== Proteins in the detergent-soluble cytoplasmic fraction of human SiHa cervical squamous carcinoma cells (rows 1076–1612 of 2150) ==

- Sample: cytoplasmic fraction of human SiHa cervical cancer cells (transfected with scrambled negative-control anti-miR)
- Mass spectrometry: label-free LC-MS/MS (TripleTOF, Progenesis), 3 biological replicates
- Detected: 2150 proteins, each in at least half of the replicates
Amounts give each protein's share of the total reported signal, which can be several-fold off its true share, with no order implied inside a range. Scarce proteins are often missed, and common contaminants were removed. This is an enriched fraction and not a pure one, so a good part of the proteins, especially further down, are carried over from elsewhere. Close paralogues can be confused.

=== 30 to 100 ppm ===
- AASDHPPT – L-aminoadipate-semialdehyde dehydrogenase-phosphopantetheinyl transferase
- ABCD2 – ATP-binding cassette sub-family D member 2
- ABI1 – Abl interactor 1
- ACADM – Medium-chain specific acyl-CoA dehydrogenase, mitochondrial
- ACOT2/ACOT1 – Acyl-coenzyme A thioesterase 2, mitochondrial
- ACP1 – Low molecular weight phosphotyrosine protein phosphatase
- ADAR – Double-stranded RNA-specific adenosine deaminase
- ADRM1 – Proteasomal ubiquitin receptor ADRM1
- AGFG2 – Arf-GAP domain and FG repeat-containing protein 2
- AGK – Acylglycerol kinase, mitochondrial
- AIP – AH receptor-interacting protein
- AK3 – GTP:AMP phosphotransferase AK3, mitochondrial
- AK4 – Adenylate kinase 4, mitochondrial
- AKR1C2 – Aldo-keto reductase family 1 member C2
- AKR7A2 – Aflatoxin B1 aldehyde reductase member 2
- ALDH3A1 – Aldehyde dehydrogenase, dimeric NADP-preferring
- ALDH4A1 – Delta-1-pyrroline-5-carboxylate dehydrogenase, mitochondrial
- ALDH9A1 – 4-trimethylaminobutyraldehyde dehydrogenase
- ALYREF – THO complex subunit 4
- AMPD2 – AMP deaminase 2
- AP1G1 – AP-1 complex subunit gamma-1
- AP2A2 – AP-2 complex subunit alpha-2
- APP – Amyloid-beta precursor protein
- ARF3/ARF1/ARF6/… – ADP-ribosylation factor 3
- ARHGAP35 – Rho GTPase-activating protein 35
- ARHGEF1 – Rho guanine nucleotide exchange factor 1
- ARL2BP – ADP-ribosylation factor-like protein 2-binding protein
- ARPC1B – Actin-related protein 2/3 complex subunit 1B
- ATAD3A/ATAD3B – ATPase family AAA domain-containing protein 3A
- ATP2B2 – Plasma membrane calcium-transporting ATPase 2
- ATP5F1D – ATP synthase F(1) complex subunit delta, mitochondrial
- ATP5PB – ATP synthase peripheral stalk subunit b, mitochondrial
- ATP6V0D1 – V-type proton ATPase subunit d 1
- BAX – Apoptosis regulator BAX
- BCAP31 – B-cell receptor-associated protein 31
- BCKDHA – 2-oxoisovalerate dehydrogenase subunit alpha, mitochondrial
- BCLAF1 – Bcl-2-associated transcription factor 1
- BIN1 – Myc box-dependent-interacting protein 1
- BPNT1 – 3'(2'),5'-bisphosphate nucleotidase 1
- BRIX1 – Ribosome biogenesis protein BRX1 homolog
- BST2 – Bone marrow stromal antigen 2
- BTF3/BTF3L4 – Transcription factor BTF3
- C4A/C4B – Complement C4-A
- CAD – Multifunctional protein CAD
- CAMK2D – Calcium/calmodulin-dependent protein kinase type II subunit delta
- CARS1 – Cysteine--tRNA ligase, cytoplasmic
- CAT – Catalase
- CAVIN3 – Caveolae-associated protein 3
- CCDC6 – Coiled-coil domain-containing protein 6
- CCN1 – CCN family member 1
- CCS – Copper chaperone for superoxide dismutase
- CD14 – Monocyte differentiation antigen CD14
- CD2BP2 – CD2 antigen cytoplasmic tail-binding protein 2
- CD46 – Membrane cofactor protein
- CDC42BPB – Serine/threonine-protein kinase MRCK beta
- CDC73 – Parafibromin
- CDK1/LYN/CDK18 – Cyclin-dependent kinase 1
- CDK5 – Cyclin-dependent kinase 5
- CDV3 – Protein CDV3 homolog
- CEP170B – Centrosomal protein of 170 kDa protein B
- CFAP20 – Cilia- and flagella-associated protein 20
- CHMP3 – Charged multivesicular body protein 3
- CIRBP – Cold-inducible RNA-binding protein
- CLINT1 – Clathrin interactor 1
- CLPX – ATP-dependent clpX-like chaperone, mitochondrial
- CLTB – Clathrin light chain B
- CMBL – Carboxymethylenebutenolidase homolog
- CNPY2 – Protein canopy homolog 2
- COLGALT1 – Procollagen galactosyltransferase 1
- COMT – Catechol O-methyltransferase
- COPG2 – Coatomer subunit gamma-2
- COX5A – Cytochrome c oxidase subunit 5A, mitochondrial
- COX5B – Cytochrome c oxidase subunit 5B, mitochondrial
- CPSF6 – Cleavage and polyadenylation specificity factor subunit 6
- CRKL – Crk-like protein
- CRTAP – Cartilage-associated protein
- CTSB – Cathepsin B
- CUL1 – Cullin-1
- CUL4B/CUL4A – Cullin-4B
- CUL5 – Cullin-5
- CUTA – Protein CutA
- CYCS – Cytochrome c
- CYFIP1 – Cytoplasmic FMR1-interacting protein 1
- DBN1 – Drebrin
- DCAF7 – DDB1- and CUL4-associated factor 7
- DCUN1D1 – DCN1-like protein 1
- DDAH1 – N(G),N(G)-dimethylarginine dimethylaminohydrolase 1
- DDR1/NALCN – Epithelial discoidin domain-containing receptor 1
- DDX18 – ATP-dependent RNA helicase DDX18
- DDX19A/DDX25 – ATP-dependent RNA helicase DDX19A
- DDX24 – ATP-dependent RNA helicase DDX24
- DDX42 – ATP-dependent RNA helicase DDX42
- DERA – Deoxyribose-phosphate aldolase
- DHCR24 – Delta(24)-sterol reductase
- DHFR – Dihydrofolate reductase
- DHRS7 – Dehydrogenase/reductase SDR family member 7
- DLGAP3 – Disks large-associated protein 3
- DMD – Dystrophin
- DNAH5 – Dynein axonemal heavy chain 5
- DNAJC3 – DnaJ homolog subfamily C member 3
- DNAJC8 – DnaJ homolog subfamily C member 8
- DNAJC9 – DnaJ homolog subfamily C member 9
- DNHD1 – Dynein heavy chain domain-containing protein 1
- DNPH1 – 5-hydroxymethyl-dUMP N-hydrolase
- DYNC1LI1 – Cytoplasmic dynein 1 light intermediate chain 1
- DYNLL1/DYNLL2 – Dynein light chain 1, cytoplasmic
- ECE1 – Endothelin-converting enzyme 1
- EDF1 – Endothelial differentiation-related factor 1
- EEA1/SDF4 – Early endosome antigen 1
- EEF1E1 – Eukaryotic translation elongation factor 1 epsilon-1
- EFR3A – Protein EFR3 homolog A
- EGFR – Epidermal growth factor receptor
- EIF2B1 – Translation initiation factor eIF2B subunit alpha
- EIF2B3 – Translation initiation factor eIF2B subunit gamma
- EIF3D – Eukaryotic translation initiation factor 3 subunit D
- EIF3H – Eukaryotic translation initiation factor 3 subunit H
- ENAH – Protein enabled homolog
- ENOPH1 – Enolase-phosphatase E1
- EPB41L1/PRMT7 – Band 4.1-like protein 1
- EPHA2 – Ephrin type-A receptor 2
- EPHB2/EPHB1 – Ephrin type-B receptor 2
- ERAP1 – Endoplasmic reticulum aminopeptidase 1
- ERGIC1 – Endoplasmic reticulum-Golgi intermediate compartment protein 1
- ESRP2 – Epithelial splicing regulatory protein 2
- EWSR1 – RNA-binding protein EWS
- EXOC4 – Exocyst complex component 4
- F11R – Junctional adhesion molecule A
- FABP5 – Fatty acid-binding protein 5
- FAH – Fumarylacetoacetase
- FAHD2B/FAHD2A – Oxaloacetate tautomerase FAHD2B, mitochondrial
- FAM114A1 – Protein NOXP20
- FAM120A – Constitutive coactivator of PPAR-gamma-like protein 1
- FARSB/C3orf20 – Phenylalanine--tRNA ligase beta subunit
- FASN – Fatty acid synthase
- FDXR – NADPH:adrenodoxin oxidoreductase, mitochondrial
- FHL2 – Four and a half LIM domains protein 2
- FKBP2 – Peptidyl-prolyl cis-trans isomerase FKBP2
- FKBP5 – Peptidyl-prolyl cis-trans isomerase FKBP5
- FKBP8 – Peptidyl-prolyl cis-trans isomerase FKBP8
- FLNA – Filamin-A
- FLOT2 – Flotillin-2
- FN3KRP – Ketosamine-3-kinase
- FTH1 – Ferritin heavy chain
- FTO – Alpha-ketoglutarate-dependent dioxygenase FTO
- G3BP2 – Ras GTPase-activating protein-binding protein 2
- GAK – Cyclin-G-associated kinase
- GBE1 – 1,4-alpha-glucan-branching enzyme
- GGA2 – ADP-ribosylation factor-binding protein GGA2
- GLG1 – Golgi apparatus protein 1
- GNL1 – Guanine nucleotide-binding protein-like 1
- GNPDA1/GNPDA2 – Glucosamine-6-phosphate deaminase 1
- GOLPH3 – Golgi phosphoprotein 3
- GORASP2 – Golgi reassembly-stacking protein 2
- GPC1 – Glypican-1
- GRB2 – Growth factor receptor-bound protein 2
- GRPEL1 – GrpE protein homolog 1, mitochondrial
- GRSF1 – G-rich sequence factor 1
- GTF2F1 – General transcription factor IIF subunit 1
- H1-0 – Histone H1.0
- H1-10 – Histone H1.10
- H3-3A/H3-4 – Histone H3.3
- H3C1 – Histone H3.1
- H3C15 – Histone H3.2
- HAGH – Hydroxyacylglutathione hydrolase, mitochondrial
- HARS1 – Histidine--tRNA ligase, cytoplasmic
- HCFC1 – Host cell factor 1
- HDHD5 – Haloacid dehalogenase-like hydrolase domain-containing 5
- HEBP2 – Heme-binding protein 2
- HELZ2 – 3'-5' exoribonuclease HELZ2
- HEXB – Beta-hexosaminidase subunit beta
- HGS – Hepatocyte growth factor-regulated tyrosine kinase substrate
- HMOX2 – Heme oxygenase 2
- HNRNPR – Heterogeneous nuclear ribonucleoprotein R
- HSP90B2P – Putative endoplasmin-like protein
- ICAM1 – Intercellular adhesion molecule 1
- IDI1 – Isopentenyl-diphosphate Delta-isomerase 1
- IFI35 – Interferon-induced 35 kDa protein
- IFIT2 – Interferon-induced protein with tetratricopeptide repeats 2
- IKBIP – Inhibitor of nuclear factor kappa-B kinase-interacting protein
- ILK – Scaffold protein ILK
- IMPA1 – Inositol monophosphatase 1
- INTS4 – Integrator complex subunit 4
- IST1 – IST1 homolog
- ITGA3 – Integrin alpha-3
- IVD – Isovaleryl-CoA dehydrogenase, mitochondrial
- JMJD6 – Bifunctional arginine demethylase and lysyl-hydroxylase JMJD6
- JUP – Junction plakoglobin
- KDM1A – Lysine-specific histone demethylase 1A
- KIF23 – Kinesin-like protein KIF23
- KPNA4 – Importin subunit alpha-3
- LACTB2 – Endoribonuclease LACTB2
- LANCL1 – Glutathione S-transferase LANCL1
- LARP4 – La-related protein 4
- LARP4B – La-related protein 4B
- LEMD2 – LEM domain-containing protein 2
- LIMA1 – LIM domain and actin-binding protein 1
- LMNB2 – Lamin-B2
- LONP1 – Lon protease homolog, mitochondrial
- LPP – Lipoma-preferred partner
- LRP1 – Prolow-density lipoprotein receptor-related protein 1
- LRRC40 – Leucine-rich repeat-containing protein 40
- LSM14A – Protein LSM14 homolog A
- LYPLA1 – Acyl-protein thioesterase 1
- LYPLA2 – Acyl-protein thioesterase 2
- MACF1 – Microtubule-actin cross-linking factor 1, isoforms 1/2/3/4/5
- MANF – Mesencephalic astrocyte-derived neurotrophic factor
- MAP4K4 – Mitogen-activated protein kinase kinase kinase kinase 4
- MAPK9/MAPK10 – Mitogen-activated protein kinase 9
- MAVS – Mitochondrial antiviral-signaling protein
- MESD – LRP chaperone MESD
- MGST3 – Glutathione S-transferase 3, mitochondrial
- MISP – Mitotic interactor and substrate of PLK1
- MSH6 – DNA mismatch repair protein Msh6
- MTAP – S-methyl-5'-thioadenosine phosphorylase
- MVD – Diphosphomevalonate decarboxylase
- MYBBP1A – Myb-binding protein 1A
- MYDGF – Myeloid-derived growth factor
- MYG1 – MYG1 exonuclease
- MYO18B – Unconventional myosin-XVIIIb
- MYOF – Myoferlin
- NAA15 – N-alpha-acetyltransferase 15, NatA auxiliary subunit
- NACC1 – Nucleus accumbens-associated protein 1
- NAE1 – NEDD8-activating enzyme E1 regulatory subunit
- NAGK – N-acetyl-D-glucosamine kinase
- NAPG – Gamma-soluble NSF attachment protein
- NAV2 – Neuron navigator 2
- NCEH1 – Neutral cholesterol ester hydrolase 1
- NCK1 – SH2/SH3 adapter protein NCK1
- NDUFS1 – NADH-ubiquinone oxidoreductase 75 kDa subunit, mitochondrial
- NDUFS2 – NADH dehydrogenase [ubiquinone] iron-sulfur protein 2, mitochondrial
- NELFB – Negative elongation factor B
- NFIC – Nuclear factor 1 C-type
- NIF3L1 – NIF3-like protein 1
- NIPSNAP1 – Protein NipSnap homolog 1
- NME1 – Nucleoside diphosphate kinase A
- NMI – N-myc-interactor
- NMT1/NMT2 – Glycylpeptide N-tetradecanoyltransferase 1
- NOMO3/NOMO1/NOMO2 – BOS complex subunit NOMO3
- NOSIP – Nitric oxide synthase-interacting protein
- NPTN – Neuroplastin
- NRBP1 – Nuclear receptor-binding protein
- NRDC – Nardilysin
- NSF – Vesicle-fusing ATPase
- NT5C2 – Cytosolic purine 5'-nucleotidase
- NUBP2 – Cytosolic Fe-S cluster assembly factor NUBP2
- NUCB1 – Nucleobindin-1
- NUDT21 – Cleavage and polyadenylation specificity factor subunit 5
- NUMA1 – Nuclear mitotic apparatus protein 1
- OAT – Ornithine aminotransferase, mitochondrial
- OGFOD1/BCAP29 – Prolyl 3-hydroxylase OGFOD1
- OSBP – Oxysterol-binding protein 1
- OSBPL3 – Oxysterol-binding protein-related protein 3
- OSTF1 – Osteoclast-stimulating factor 1
- OXA1L – Mitochondrial inner membrane protein OXA1L
- PAF1 – RNA polymerase II-associated factor 1 homolog
- PAFAH1B3 – Platelet-activating factor acetylhydrolase IB subunit alpha1
- PAK2/PAK1 – Serine/threonine-protein kinase PAK 2
- PAPOLB – Poly(A) polymerase beta
- PAPSS1 – Bifunctional 3'-phosphoadenosine 5'-phosphosulfate synthase 1
- PARVA – Alpha-parvin
- PDCD6 – Programmed cell death protein 6
- PDHA1 – Pyruvate dehydrogenase E1 component subunit alpha, somatic form, mitochondrial
- PDLIM7 – PDZ and LIM domain protein 7
- PDS5A – Sister chromatid cohesion protein PDS5 homolog A
- PEA15 – Astrocytic phosphoprotein PEA-15
- PEF1 – Peflin
- PFAS/ANKZF1 – Phosphoribosylformylglycinamidine synthase
- PFDN1 – Prefoldin subunit 1
- PFDN2 – Prefoldin subunit 2
- PFKM – ATP-dependent 6-phosphofructokinase, muscle type
- PGM2 – Phosphopentomutase
- PGP – Glycerol-3-phosphate phosphatase
- PHLDB1 – Pleckstrin homology-like domain family B member 1
- PICALM – Phosphatidylinositol-binding clathrin assembly protein
- PIGS – GPI-anchor transamidase component PIGS
- PIP4K2C – Phosphatidylinositol 5-phosphate 4-kinase type-2 gamma
- PIR – Pirin
- PITPNA – Phosphatidylinositol transfer protein alpha isoform
- PITRM1 – Presequence protease, mitochondrial
- PKN2 – Serine/threonine-protein kinase N2
- PLCB3 – 1-phosphatidylinositol 4,5-bisphosphate phosphodiesterase beta-3
- PLEKHG4B – Pleckstrin homology domain-containing family G member 4B
- PLOD3 – Multifunctional procollagen lysine hydroxylase and glycosyltransferase LH3
- PLSCR1 – Phospholipid scramblase 1
- PNPT1 – Polyribonucleotide nucleotidyltransferase 1, mitochondrial
- POTEJ – POTE ankyrin domain family member J
- PPIG – Peptidyl-prolyl cis-trans isomerase G
- PPL/FHAD1/FGA/… – Periplakin
- PPP1CA/PPP1CC – Serine/threonine-protein phosphatase PP1-alpha catalytic subunit
- PPP1R13L – RelA-associated inhibitor
- PPP1R18 – Phostensin
- PPP1R9A – Neurabin-1
- PPP2R2A – Serine/threonine-protein phosphatase 2A 55 kDa regulatory subunit B alpha isoform
- PPP2R5D – Serine/threonine-protein phosphatase 2A 56 kDa regulatory subunit delta isoform
- PPP6C – Serine/threonine-protein phosphatase 6 catalytic subunit
- PPP6R3 – Serine/threonine-protein phosphatase 6 regulatory subunit 3
- PREPL – Prolyl endopeptidase-like
- PRKAG1 – 5'-AMP-activated protein kinase subunit gamma-1
- PRKAR1A – cAMP-dependent protein kinase type I-alpha regulatory subunit
- PRKDC – DNA-dependent protein kinase catalytic subunit
- PRPF40A – Pre-mRNA-processing factor 40 homolog A
- PSIP1 – PC4 and SFRS1-interacting protein
- PSMB10 – Proteasome subunit beta type-10
- PSMD8 – 26S proteasome non-ATPase regulatory subunit 8
- PSMD9 – 26S proteasome non-ATPase regulatory subunit 9
- PSMF1 – Proteasome inhibitor PI31 subunit
- PSMG2 – Proteasome assembly chaperone 2
- PTGFRN – Prostaglandin F2 receptor negative regulator
- PTGR1 – Prostaglandin reductase 1
- PTK2 – Focal adhesion kinase 1
- PTPN11 – Tyrosine-protein phosphatase non-receptor type 11
- PUDP – Pseudouridine-5'-phosphatase
- PURA – Transcriptional activator protein Pur-alpha
- PURB – Transcriptional regulator protein Pur-beta
- PXN – Paxillin
- RAB14 – Ras-related protein Rab-14
- RAB1A/RAB8B/RAB3A/… – Ras-related protein Rab-1A
- RBM12 – RNA-binding protein 12
- RBM26 – RNA-binding protein 26
- RBM39 – RNA-binding protein 39
- RBM4 – RNA-binding protein 4
- RBM42 – RNA-binding protein 42
- RBMX – RNA-binding motif protein, X chromosome
- RCC1 – Regulator of chromosome condensation
- RFX2 – DNA-binding protein RFX2
- RIGI – Antiviral innate immune response receptor RIG-I
- RNF114 – E3 ubiquitin-protein ligase RNF114
- ROCK2 – Rho-associated protein kinase 2
- RPA3 – Replication protein A 14 kDa subunit
- RPL13A – Large ribosomal subunit protein uL13
- RPL31 – Large ribosomal subunit protein eL31
- RPL35A – Large ribosomal subunit protein eL33
- RPL36 – Large ribosomal subunit protein eL36
- RPL37A/RPL37AP8 – Large ribosomal subunit protein eL43
- RPLP1 – Large ribosomal subunit protein P1
- RPP30 – Ribonuclease P protein subunit p30
- RPS15 – Small ribosomal subunit protein uS19
- RPS27L/RPS27 – Ribosomal protein eS27-like
- RRM2/RRM2B – Ribonucleoside-diphosphate reductase subunit M2
- RSL1D1 – Ribosomal L1 domain-containing protein 1
- RSU1 – Ras suppressor protein 1
- RTRAF – RNA transcription, translation and transport factor protein
- RUFY1 – RUN and FYVE domain-containing protein 1
- S100A13 – Protein S100-A13
- SAFB – Scaffold attachment factor B1
- SAMM50 – Sorting and assembly machinery component 50 homolog
- SCARB1 – Scavenger receptor class B member 1
- SCFD1 – Sec1 family domain-containing protein 1
- SCPEP1 – Retinoid-inducible serine carboxypeptidase
- SCRIB – Protein scribble homolog
- SEC11A – Signal peptidase complex catalytic subunit SEC11A
- SEC22B – Vesicle-trafficking protein SEC22b
- SEC61A1 – Protein transport protein Sec61 subunit alpha isoform 1
- SEPTIN10 – Septin-10
- SERPINB9 – Serpin B9
- SF3A2 – Splicing factor 3A subunit 2
- SF3A3 – Splicing factor 3A subunit 3
- SF3B4 – Splicing factor 3B subunit 4
- SF3B6 – Splicing factor 3B subunit 6
- SFXN1 – Sideroflexin-1
- SGPL1/CDC123 – Sphingosine-1-phosphate lyase 1
- SH3GL1 – Endophilin-A2
- SH3KBP1 – SH3 domain-containing kinase-binding protein 1
- SLC1A5 – Neutral amino acid transporter B(0)
- SLC25A1 – Tricarboxylate transport protein, mitochondrial
- SLC25A11 – Mitochondrial 2-oxoglutarate/malate carrier protein
- SLC25A12 – Electrogenic aspartate/glutamate antiporter SLC25A12, mitochondrial
- SLC25A13 – Electrogenic aspartate/glutamate antiporter SLC25A13, mitochondrial
- SLC4A1AP – Kanadaptin
- SMC1A – Structural maintenance of chromosomes protein 1A
- SMU1 – WD40 repeat-containing protein SMU1
- SNIP1 – Smad nuclear-interacting protein 1
- SNRPE – Small nuclear ribonucleoprotein E
- SNTB2 – Beta-2-syntrophin
- SNX12 – Sorting nexin-12
- SNX6 – Sorting nexin-6
- SPATA24 – Spermatogenesis-associated protein 24
- SPR – Sepiapterin reductase
- SPTAN1 – Spectrin alpha chain, non-erythrocytic 1
- SQOR – Sulfide:quinone oxidoreductase, mitochondrial
- SRSF2 – Serine/arginine-rich splicing factor 2
- SRSF9 – Serine/arginine-rich splicing factor 9
- STEAP4 – Metalloreductase STEAP4
- SUCLG2 – Succinate--CoA ligase [GDP-forming] subunit beta, mitochondrial
- SURF4 – Surfeit locus protein 4
- SYAP1 – Synapse-associated protein 1
- SYPL1 – Synaptophysin-like protein 1
- TACC2 – Transforming acidic coiled-coil-containing protein 2
- TAP1 – Antigen peptide transporter 1
- TARDBP – TAR DNA-binding protein 43
- TCEA1 – Transcription elongation factor A protein 1
- TDRD7 – Tudor domain-containing protein 7
- TES – Testin
- TIGAR – Fructose-2,6-bisphosphatase TIGAR
- TK1 – Thymidine kinase, cytosolic
- TLE3 – Transducin-like enhancer protein 3
- TM9SF2 – Transmembrane 9 superfamily member 2
- TMCC1 – Transmembrane and coiled-coil domains protein 1
- TMX1 – Thioredoxin-related transmembrane protein 1
- TOR1AIP1 – Torsin-1A-interacting protein 1
- TP53I3 – Quinone oxidoreductase PIG3
- TPD52 – Tumor protein D52
- TRA2A – Transformer-2 protein homolog alpha
- TRA2B – Transformer-2 protein homolog beta
- TRADD – Tumor necrosis factor receptor type 1-associated DEATH domain protein
- TRAPPC8 – Trafficking protein particle complex subunit 8
- TRIM22 – E3 ubiquitin-protein ligase TRIM22
- TRIM47/NDUFB5 – E3 ubiquitin-protein ligase TRIM47
- TSN – Translin
- TUBA1A/TUBA3E – Tubulin alpha-1A chain
- TUBG1/TUBG2 – Tubulin gamma-1 chain
- TXLNA – Alpha-taxilin
- TXNDC12 – Thioredoxin domain-containing protein 12
- TXNRD2 – Thioredoxin reductase 2, mitochondrial
- TYMS – Thymidylate synthase
- UBA3 – NEDD8-activating enzyme E1 catalytic subunit
- UBA7 – Ubiquitin-like modifier-activating enzyme 7
- UBAP2L – Ubiquitin-associated protein 2-like
- UBE2D3/UBE2D2 – Ubiquitin-conjugating enzyme E2 D3
- UBE2K – Ubiquitin-conjugating enzyme E2 K
- UBE2L6 – Ubiquitin/ISG15-conjugating enzyme E2 L6
- UBE2Q1 – Ubiquitin-conjugating enzyme E2 Q1
- UBQLN1/UBQLN4 – Ubiquilin-1
- UBQLN2 – Ubiquilin-2
- UBTF – Nucleolar transcription factor 1
- UBXN4 – UBX domain-containing protein 4
- UFD1 – Ubiquitin recognition factor in ER-associated degradation protein 1
- UFL1 – E3 UFM1-protein ligase 1
- UGGT1 – UDP-glucose:glycoprotein glucosyltransferase 1
- UGT1A7/UGT1A9/UGT1A6/… – UDP-glucuronosyltransferase 1A7
- ULBP2 – UL16-binding protein 2
- UMPS – Uridine 5'-monophosphate synthase
- UNC45A – Protein unc-45 homolog A
- UROD – Uroporphyrinogen decarboxylase
- USP15 – Ubiquitin carboxyl-terminal hydrolase 15
- VAC14 – Protein VAC14 homolog
- VBP1 – Prefoldin subunit 3
- VDAC3 – Non-selective voltage-gated ion channel VDAC3
- VPS33A – Vacuolar protein sorting-associated protein 33A
- VPS4A – Vacuolar protein sorting-associated protein 4A
- VPS4B – Vacuolar protein sorting-associated protein 4B
- VRK1 – Serine/threonine-protein kinase VRK1
- VTA1 – Vacuolar protein sorting-associated protein VTA1 homolog
- WASF2 – Actin-binding protein WASF2
- WASHC1/WASH4P/WASH3P/… – WASH complex subunit 1
- WASHC2A/WASHC2C – WASH complex subunit 2A
- WDR44 – WD repeat-containing protein 44
- WDR5 – WD repeat-containing protein 5
- WDR6 – tRNA (34-2'-O)-methyltransferase regulator WDR6
- WDR77 – Methylosome protein WDR77
- XRCC6 – X-ray repair cross-complementing protein 6
- YBX3 – Y-box-binding protein 3
- ZC3H18 – Zinc finger CCCH domain-containing protein 18
- ZFR – Zinc finger RNA-binding protein
- ZMPSTE24 – CAAX prenyl protease 1 homolog
- ZNF438 – Zinc finger protein 438

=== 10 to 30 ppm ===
- ABCF1 – ATP-binding cassette sub-family F member 1
- ACSF2 – Medium-chain acyl-CoA ligase ACSF2, mitochondrial
- AFG3L2 – Mitochondrial inner membrane m-AAA protease component AFG3L2
- ALDH16A1 – Aldehyde dehydrogenase family 16 member A1
- ARF5 – ADP-ribosylation factor 5
- BAIAP2L1 – BAR/IMD domain-containing adapter protein 2-like 1
- C5orf22 – UPF0489 protein C5orf22
- CAP2 – Adenylyl cyclase-associated protein 2
- CBX1 – Chromobox protein homolog 1
- CCAR2 – Cell cycle and apoptosis regulator protein 2
- CCDC134 – Coiled-coil domain-containing protein 134
- CD151 – CD151 antigen
- CHMP1A – Charged multivesicular body protein 1a
- COL3A1 – Collagen alpha-1(III) chain
- COPS4 – COP9 signalosome complex subunit 4
- DAZAP1 – DAZ-associated protein 1
- DIABLO – Diablo IAP-binding mitochondrial protein
- DTYMK – Thymidylate kinase
- EIF3M – Eukaryotic translation initiation factor 3 subunit M
- ELMO2/ELMO1 – Engulfment and cell motility protein 2
- EML2 – Echinoderm microtubule-associated protein-like 2
- ESCO1 – N-acetyltransferase ESCO1
- FAM98A – Protein FAM98A
- FIS1 – Mitochondrial fission 1 protein
- GABARAPL2 – Gamma-aminobutyric acid receptor-associated protein-like 2
- GIT1/GIT2 – ARF GTPase-activating protein GIT1
- GOPC – Golgi-associated PDZ and coiled-coil motif-containing protein
- GYS1 – Glycogen [starch] synthase, muscle
- ILVBL – 2-hydroxyacyl-CoA lyase 2
- IRF9 – Interferon regulatory factor 9
- IRGQ – Immunity-related GTPase family Q protein
- KLC1 – Kinesin light chain 1
- LCT – Lactase/phlorizin hydrolase
- LSS – Lanosterol synthase
- MACROH2A1 – Core histone macro-H2A.1
- MAOB – Amine oxidase [flavin-containing] B
- MBOAT7 – Membrane-bound acylglycerophosphatidylinositol O-acyltransferase MBOAT7
- MVK – Mevalonate kinase
- NCKAP1 – Nck-associated protein 1
- NCSTN – Nicastrin
- NDRG3 – Protein NDRG3
- NUBP1 – Cytosolic Fe-S cluster assembly factor NUBP1
- NUP155 – Nuclear pore complex protein Nup155
- OPA1 – Dynamin-like GTPase OPA1, mitochondrial
- ORC3 – Origin recognition complex subunit 3
- PABPC4 – Polyadenylate-binding protein 4
- PARP9 – Protein mono-ADP-ribosyltransferase PARP9
- PPFIA3 – Liprin-alpha-3
- PPP5C – Serine/threonine-protein phosphatase 5
- PRPH – Peripherin
- PSAP – Prosaposin
- PSMD10 – 26S proteasome non-ATPase regulatory subunit 10
- PSMG1 – Proteasome assembly chaperone 1
- RAD50 – DNA repair protein RAD50
- RAP2C/RAP2A – Ras-related protein Rap-2c
- RBM34 – RNA-binding protein 34
- RELA – Transcription factor p65
- RFC5 – Replication factor C subunit 5
- RPL26/RPL26L1 – Large ribosomal subunit protein uL24
- RPS6KA3 – Ribosomal protein S6 kinase alpha-3
- SAMHD1 – Deoxynucleoside triphosphate triphosphohydrolase SAMHD1
- SNX17 – Sorting nexin-17
- SOWAHC – Ankyrin repeat domain-containing protein SOWAHC
- SRP54 – Signal recognition particle subunit SRP54
- STUB1 – E3 ubiquitin-protein ligase CHIP
- STXBP1/TACC3 – Syntaxin-binding protein 1
- STXBP3 – Syntaxin-binding protein 3
- TAPBP – Tapasin
- TBCA – Tubulin-specific chaperone A
- TBCE – Tubulin-specific chaperone E
- TMED4 – Transmembrane emp24 domain-containing protein 4
- TOR1AIP2 – Torsin-1A-interacting protein 2
- TRIM16 – Tripartite motif-containing protein 16
- TRIM25 – E3 ubiquitin/ISG15 ligase TRIM25
- TST – Thiosulfate sulfurtransferase
- UBE2E1/UBE2E3/UBE2E2 – Ubiquitin-conjugating enzyme E2 E1
- UNC119B – Protein unc-119 homolog B
- VAMP3/VAMP2 – Vesicle-associated membrane protein 3
- YAP1 – Transcriptional coactivator YAP1
- YARS2 – Tyrosine--tRNA ligase, mitochondrial
- ZPR1 – Zinc finger protein ZPR1